Title: NADH dehydrogenase [ubiquinone] iron-sulfur protein 3, mitochondrial (Ndufs3) in Mus musculus [Q9DCT2] (entries 1 to 267 of 534)

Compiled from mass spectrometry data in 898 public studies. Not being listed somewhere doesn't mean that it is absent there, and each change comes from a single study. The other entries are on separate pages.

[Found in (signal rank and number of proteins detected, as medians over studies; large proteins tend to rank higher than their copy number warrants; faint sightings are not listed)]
  cardiomyocytes	rank 62 of 1600 (4 studies, 36 to 210)
  right ventricle	rank 130 of 4800 (4 studies, 77 to 170)
  gastric epithelial cells	rank 140 of 4400 (1 study)
  left atrium	rank 150 of 5300 (2 studies, 140 to 160)
  right atrium	rank 160 of 5500 (2 studies, 150 to 170)
  stomach	rank 200 of 7700 (3 studies, 180 to 790)
  brown adipose tissue	rank 140 of 3800 (12 studies, middle half 110 to 190)
  adipose tissue	rank 180 of 6500 (1 study)
  left ventricle	rank 160 of 4700 (6 studies, 76 to 260)
  heart	rank 140 of 3300 (39 studies, middle half 110 to 180)
  intestinal epithelial cells	rank 210 of 7300 (1 study)
  cultured hippocampal neurons	rank 160 of 4400 (1 study)
  heart infarct border zone	rank 130 of 2900 (1 study)
  skeletal muscle fibers	rank 110 of 1500 (3 studies, 100 to 400)
  large intestine	rank 260 of 7300 (1 study)
  gonadal adipose tissue	rank 240 of 6400 (1 study)
  tibialis anterior muscle	rank 140 of 1900 (4 studies, 120 to 200)
  kidney tubules	rank 240 of 6100 (2 studies, 210 to 280)
  small intestine epithelium	rank 210 of 4200 (2 studies, 200 to 210)
  muscle	rank 190 of 3500 (3 studies, 180 to 550)
  heart left ventricle	rank 180 of 2500 (8 studies, middle half 160 to 190)
  T-cell blasts	rank 230 of 4100 (1 study)
  triceps brachii muscle	rank 160 of 2000 (1 study)
  gastrocnemius muscle	rank 190 of 2300 (8 studies, middle half 150 to 250)
  kidney	rank 290 of 4800 (28 studies, middle half 180 to 390)
  skeletal muscle	rank 230 of 3000 (18 studies, middle half 150 to 260)
  frontal cortex	rank 280 of 4200 (3 studies, 150 to 1500)
  pancreatic beta cells	rank 230 of 2700 (2 studies, 200 to 250)
  extensor digitorum longus muscle	rank 270 of 3400 (2 studies, 230 to 310)
  soleus muscle	rank 250 of 2700 (9 studies, middle half 190 to 280)
  subcutaneous white adipose tissue	rank 380 of 6100 (3 studies, 250 to 860)
  submandibular gland	rank 300 of 3900 (1 study)
  diaphragm	rank 380 of 6100 (1 study)
  distal colon	rank 380 of 6000 (1 study)
  gonadal white adipocytes	rank 440 of 7600 (1 study)
  astrocytes	rank 420 of 6800 (2 studies, 210 to 620)
  spinal cord stem cell cultures	rank 360 of 4900 (1 study)
  proximal colon	rank 400 of 5900 (1 study)
  brainstem	rank 300 of 3300 (1 study)
  brain	rank 350 of 4400 (45 studies, middle half 290 to 550)
  cortical cultures (Mus musculus with Human alphaherpesvirus 1)	rank 340 of 4100 (1 study)
  hippocampus	rank 340 of 4100 (48 studies, middle half 240 to 460)
  dentate gyrus	rank 330 of 3800 (2 studies, 100 to 560)
  mini-oocytes	rank 420 of 6000 (1 study)
  mixed forebrain culture	rank 320 of 3300 (1 study)
  circle of Willis	rank 340 of 4000 (1 study)
  hypothalamus	rank 350 of 3900 (9 studies, middle half 260 to 470)
  subcutaneous adipose tissue	rank 440 of 6200 (2 studies, 400 to 480)
  primary hepatocytes	rank 390 of 4900 (2 studies, 270 to 520)
  spinal cord	rank 330 of 3300 (6 studies, 230 to 730)
  cerebellum	rank 350 of 3600 (11 studies, middle half 250 to 480)
  hippocampal neurons	rank 510 of 7300 (2 studies, 400 to 610)
  medial prefrontal cortex	rank 290 of 2400 (1 study)
  cerebral cortex	rank 410 of 4400 (16 studies, middle half 310 to 840)
  C2C12 myotubes	rank 380 of 3700 (4 studies, 200 to 930)
  hepatoma cells	rank 580 of 8600 (1 study)
  bone marrow pro/pre-B cells	rank 400 of 4200 (1 study)
  cerebral microvessels	rank 300 of 2300 (1 study)
  cortex	rank 370 of 3400 (4 studies, 300 to 480)
  cone photoreceptors	rank 220 of 1100 (1 study)
  quadriceps muscle	rank 360 of 3100 (3 studies, 220 to 410)
  corpus callosum	rank 470 of 5100 (2 studies, 180 to 750)
  brain endothelial cells	rank 400 of 3700 (6 studies, 150 to 970)
  sperm	rank 430 of 4200 (3 studies, 420 to 570)
  hippocampal CA pyramidal cell layer	rank 410 of 3800 (1 study)
  pancreatic islets	rank 500 of 5500 (7 studies, 140 to 960)
  small intestine	rank 530 of 6000 (2 studies, 450 to 600)
  kidney glomerulus	rank 640 of 8800 (1 study)
  prefrontal cortex	rank 510 of 5600 (4 studies, 440 to 840)
  primary neurons	rank 480 of 5000 (2 studies, 440 to 520)
  hepatocytes	rank 420 of 3600 (6 studies, 230 to 1000)
  visceral adipose tissue	rank 560 of 6300 (2 studies, 550 to 570)
  cardiac outflow tract	rank 570 of 6200 (1 study)
  forebrain excitatory neurons	rank 500 of 4700 (1 study)
  liver-recruited macrophages	rank 500 of 4600 (1 study)
  nucleus accumbens	rank 300 of 1700 (4 studies, 140 to 1100)
  Purkinje cells	rank 380 of 2600 (1 study)
  medial forebrain bundle	rank 290 of 1500 (1 study)
  jejunum	rank 510 of 4500 (4 studies, 320 to 720)
  neural retina	rank 600 of 6200 (2 studies, 430 to 780)
  MIN6 cells	rank 570 of 5600 (2 studies, 460 to 680)
  ventral mesencephalon	rank 290 of 1500 (1 study)
  pancreatic epithelial cells	rank 560 of 5400 (1 study)
  intestinal smooth muscle	rank 240 of 960 (1 study)
  colon epithelium (Mus musculus with Citrobacter rodentium)	rank 620 of 6300 (1 study)
  dorsal root ganglion	rank 710 of 7900 (3 studies, 520 to 920)
  glomerulus	rank 520 of 4200 (5 studies, 410 to 2100)
  hematopoietic stem cells	rank 580 of 5100 (2 studies, 300 to 850)
  ventral tegmental area	rank 460 of 3200 (1 study)
  colon epithelial cells	rank 560 of 4700 (5 studies, 210 to 2000)
  thalamus	rank 590 of 5200 (2 studies, 290 to 880)
  kidney (Mus musculus with Mouse kidney parvovirus)	rank 380 of 2100 (1 study)
  caudate putamen	rank 320 of 1500 (1 study)
  intestinal organoids	rank 580 of 4600 (3 studies, 510 to 930)
  thoracic aorta	rank 570 of 4400 (2 studies, 270 to 870)
  pancreas	rank 610 of 4800 (4 studies, 530 to 820)
  colon enterocytes	rank 340 of 1500 (1 study)
  thymus	rank 780 of 7800 (3 studies, 630 to 910)
  neuroblastoma tumor	rank 800 of 8200 (2 studies, 490 to 1100)
  hematopoietic progenitor cells	rank 720 of 6600 (1 study)
  liver	rank 590 of 4500 (95 studies, middle half 450 to 810)
  sublingual gland	rank 550 of 3900 (1 study)
  colon absorptive progenitor cells	rank 360 of 1600 (1 study)
  trachea	rank 320 of 1300 (1 study)
  splenic red pulp macrophages	rank 730 of 6400 (1 study)
  sciatic nerve	rank 740 of 6400 (5 studies, 630 to 920)
  retina	rank 510 of 3000 (16 studies, middle half 370 to 650)
  Paneth cells	rank 630 of 4600 (1 study)
  marginal zone B cells	rank 660 of 4900 (1 study)
  dentate gyrus granule cell layer	rank 570 of 3700 (1 study)
  splenic marginal zone B cells	rank 660 of 4900 (1 study)
  peritoneal macrophages	rank 780 of 6800 (1 study)
  striatum	rank 650 of 4700 (11 studies, middle half 280 to 900)
  spleen	rank 790 of 6600 (11 studies, middle half 640 to 1300)
  aortic root	rank 480 of 2400 (1 study)
  inhibitory forebrain neurons	rank 600 of 3800 (1 study)
  cortical GFP-negative cells	rank 620 of 3900 (2 studies, 510 to 730)
  back skin	rank 600 of 3600 (1 study)
  J774A.1 cells	rank 780 of 5900 (1 study)
  spinal cord macrophages	rank 930 of 8400 (1 study)
  glomeruli	rank 1000 of 9700 (1 study)
  bone marrow	rank 690 of 4400 (4 studies, 380 to 1300)
  cortical cultures	rank 530 of 2700 (2 studies, 350 to 710)
  intestine	rank 800 of 6000 (4 studies, 660 to 1200)
  forebrain	rank 710 of 4700 (2 studies, 320 to 1100)
  Paneth cells (Mus musculus with Salmonella enterica)	rank 700 of 4600 (1 study)
  motor cortex	rank 480 of 2100 (1 study)
  ovary	rank 890 of 6900 (2 studies, 640 to 1100)
  Y1 cells	rank 630 of 3400 (1 study)
  colon crypt stem cells	rank 430 of 1600 (1 study)
  cecum	rank 710 of 4200 (1 study)
  fetal liver HSPCs	rank 670 of 3800 (1 study)
  paw skin	rank 910 of 6900 (2 studies, 890 to 930)
  microglia	rank 820 of 5600 (10 studies, middle half 660 to 1200)
  pelvis	rank 860 of 6100 (1 study)
  osteoclasts	rank 650 of 3400 (1 study)
  kidney cortex	rank 470 of 1700 (2 studies, 300 to 630)
  feces (microbial community with Mus musculus)	rank 200 of 310 (1 study)
  epididymal white adipose tissue	rank 780 of 4800 (5 studies, 320 to 850)
  lymph node fibroblastic reticular cells	rank 610 of 2800 (1 study)
  forearm bone	rank 930 of 6400 (1 study)
  activated B cells	rank 1000 of 7800 (2 studies, 740 to 1300)
  forepaw	rank 700 of 3500 (1 study)
  cortico-hippocampal neurons	rank 730 of 3800 (1 study)
  aorta	rank 630 of 2800 (6 studies, 370 to 1200)
  primary myoblasts	rank 870 of 5000 (2 studies, 700 to 1000)
  intestinal villus	rank 390 of 1000 (1 study)
  calvarial osteoblasts	rank 870 of 4800 (1 study)
  rectus femoris muscle	rank 650 of 2700 (1 study)
  full-grown oocytes	rank 710 of 3200 (2 studies, 480 to 940)
  flexor digitorum brevis muscle	rank 520 of 1700 (1 study)
  cortical neurons	rank 880 of 4900 (9 studies, middle half 600 to 1300)
  C2C12 cells	rank 990 of 6100 (2 studies, 730 to 1300)
  bEnd.3 cells	rank 940 of 5300 (2 studies, 270 to 1600)
  calvaria	rank 870 of 4600 (1 study)
  embryonic cerebral cortex	rank 1000 of 6200 (2 studies, 680 to 1400)
  colon	rank 760 of 3400 (11 studies, middle half 600 to 790)
  RAW264.7 cells	rank 910 of 4900 (5 studies, 540 to 1300)
  CGR8 cells	rank 1000 of 6000 (1 study)
  germinal vesicle oocytes	rank 810 of 3800 (2 studies, 750 to 880)
  ileum (Mus musculus with Schistosoma mansoni)	rank 440 of 1100 (1 study)
  ileum	rank 540 of 1600 (3 studies, 430 to 740)
  morula	rank 780 of 3300 (3 studies, 650 to 1700)
  spleen B cells	rank 1100 of 5900 (2 studies, 910 to 1200)
  suprachiasmatic nucleus	rank 540 of 1500 (1 study)
  embryo	rank 1000 of 5400 (2 studies, 810 to 1200)
  Hoxb8-derived macrophages	rank 1000 of 5100 (2 studies, 680 to 1300)
  blood progenitor cells	rank 1300 of 8300 (1 study)
  gonadal white adipose tissue	rank 450 of 1000 (1 study)
  spleen T cells	rank 820 of 3300 (1 study)
  colon secretory progenitor cells	rank 480 of 1100 (1 study)
  B cells	rank 1100 of 6000 (3 studies, 860 to 3000)
  NCU10K cells	rank 880 of 3600 (1 study)
  somites	rank 1300 of 7500 (1 study)
  blastocyst	rank 950 of 4200 (5 studies, 780 to 1800)
  muscle-tendon junction	rank 870 of 3400 (1 study)
  embryonic heart ventricle	rank 330 of 500 (1 study)
  CD4+ T cells	rank 1200 of 6100 (9 studies, middle half 970 to 1400)
  oocytes	rank 920 of 3600 (4 studies, 500 to 1100)
  anterior presomitic mesoderm	rank 1300 of 7500 (1 study)
  iKras PDAC cells	rank 1100 of 5100 (1 study)
  intestinal crypt (Paneth cell-enriched)	rank 490 of 1000 (1 study)
  LM3 cells	rank 1200 of 5800 (1 study)
  Neuro-2a cells	rank 1100 of 5200 (4 studies, 670 to 1300)
  bone marrow-derived dendritic cells (Mus musculus with Murine coronavirus)	rank 790 of 2600 (1 study)
  MEF cells	rank 1100 of 5100 (1 study)
  hippocampal slice culture	rank 670 of 1800 (1 study)
  BMA3.1A7 cells	rank 1200 of 5500 (1 study)
  CD8+ T cells	rank 1300 of 6500 (15 studies, middle half 1100 to 1500)
  neural stem cells	rank 950 of 3600 (4 studies, 450 to 1700)
  muscle satellite cells	rank 830 of 2700 (1 study)
  naive CD4+ T cells	rank 940 of 3500 (4 studies, 600 to 1000)
  femur	rank 1300 of 6200 (1 study)
  heart endothelial cells	rank 460 of 820 (1 study)
  olfactory bulb	rank 980 of 3600 (3 studies, 150 to 1200)
  fibroblasts	rank 1300 of 6400 (2 studies)
  prostate	rank 900 of 3100 (2 studies, 880 to 930)
  lung	rank 1200 of 5400 (20 studies, middle half 890 to 1500)
  round spermatids	rank 1300 of 6100 (2 studies, 1100 to 1400)
  muscle stem cells	rank 1300 of 5900 (2 studies, 700 to 1800)
  MII oocytes	rank 1000 of 3800 (4 studies, 430 to 1600)
  embryonic fibroblasts	rank 1200 of 5000 (25 studies, middle half 910 to 2000)
  bone marrow inflammatory monocytes	rank 1400 of 6700 (1 study)
  cecal submucosal edema	rank 770 of 2100 (1 study)
  immortalized macrophages	rank 1200 of 4900 (1 study)
  Hoxb8-FL cells	rank 860 of 2600 (1 study)
  testis	rank 1200 of 4800 (10 studies, middle half 860 to 1400)
  BV-2 cells	rank 1300 of 6000 (5 studies, 790 to 1800)
  posterior presomitic mesoderm	rank 1500 of 7400 (1 study)
  cortical thymic epithelial cells	rank 930 of 2900 (1 study)
  lung tumor	rank 1200 of 5000 (2 studies, 910 to 1500)
  cochlea	rank 620 of 1300 (1 study)
  lung adenocarcinoma cells	rank 1300 of 5500 (1 study)
  bone marrow-derived dendritic cells	rank 930 of 2900 (2 studies, 650 to 1200)
  Hoxb8 progenitor cells	rank 1200 of 4800 (1 study)
  2-cell embryo	rank 760 of 1800 (2 studies, 730 to 780)
  neocortex	rank 1300 of 5100 (1 study)
  spinal cord neural stem cells	rank 1300 of 5400 (1 study)
  γδT17 cells	rank 1400 of 6100 (1 study)
  GT1-7 cells	rank 1100 of 3700 (1 study)
  superior mesenteric artery	rank 900 of 2400 (1 study)
  4-cell embryo	rank 820 of 2000 (3 studies, 660 to 1800)
  activated CD4+ T cells	rank 1200 of 4600 (2 studies, 1100 to 1400)
  1-cell embryo	rank 820 of 2000 (2 studies, 790 to 840)
  bone marrow-derived macrophages	rank 1400 of 5600 (10 studies, middle half 1300 to 1500)
  skeletal muscle endothelial cells	rank 520 of 810 (1 study)
  cultured microglia	rank 1600 of 7000 (1 study)
  cortical neurons (Mus musculus with West Nile virus)	rank 1300 of 4800 (1 study)
  reprogrammed hepatocytes	rank 1100 of 3800 (1 study)
  mesangial cells	rank 1100 of 3500 (1 study)
  skin	rank 960 of 2600 (4 studies, 850 to 1100)
  renal proximal tubule cells	rank 840 of 2000 (1 study)
  8-cell embryo	rank 810 of 1900 (4 studies, 630 to 1700)
  spermatogonia	rank 1400 of 5900 (2 studies, 1300 to 1600)
  skin fibroblasts	rank 1400 of 5400 (1 study)
  T cells	rank 1300 of 5100 (4 studies, 920 to 1900)
  nucleus pulposus	rank 1200 of 4300 (1 study)
  IMG microglial cells	rank 1700 of 7700 (2 studies, 1500 to 1800)
  aortic arch	rank 840 of 1900 (2 studies, 650 to 1000)
  AML cells	rank 1400 of 5600 (1 study)
  spermatocytes	rank 1600 of 7000 (1 study)
  3T3-L1 adipocytes	rank 1000 of 3000 (1 study)
  cytotoxic T cells	rank 1600 of 6600 (5 studies, 1400 to 2300)
  KP-1 cells	rank 1200 of 3600 (1 study)
  Hepa 1-6 cells	rank 1500 of 6100 (2 studies, 1500 to 1600)
  tendon	rank 1100 of 3000 (2 studies, 790 to 1300)
  mIMCD-3 cells	rank 1400 of 5100 (2 studies, 820 to 2000)
  colon tuft cells	rank 560 of 830 (1 study)
  late 2-cell embryo	rank 1400 of 5200 (2 studies, 1100 to 1800)
  blood myeloid cells	rank 1500 of 6000 (1 study)
  Ba/F3 cells	rank 1400 of 4900 (3 studies, 1000 to 1800)
  gastruloids	rank 1400 of 5000 (1 study)
  reticulocytes	rank 900 of 2000 (1 study)
  dorsal root ganglion macrophages	rank 860 of 1900 (1 study)
  metaphase II oocytes	rank 820 of 1600 (1 study)
  preosteoclasts	rank 1500 of 5600 (1 study)
  late 1-cell embryo	rank 1500 of 5200 (2 studies, 1200 to 1800)
  small cell lung cancer cells	rank 1600 of 5700 (1 study)
  mast cells	rank 1700 of 6600 (1 study)
  alveolar macrophages	rank 1300 of 4000 (1 study)
  splenic CD4+ T cells	rank 850 of 1700 (1 study)
  ear dermis	rank 920 of 2000 (1 study)
  head	rank 1600 of 5800 (1 study)
  colon (Mus musculus with Citrobacter rodentium)	rank 1400 of 4700 (1 study)
  EpH4 cells	rank 890 of 1800 (1 study)
  pancreatic cancer cells	rank 1800 of 7100 (1 study)
  TtT/GF cells	rank 930 of 2000 (1 study)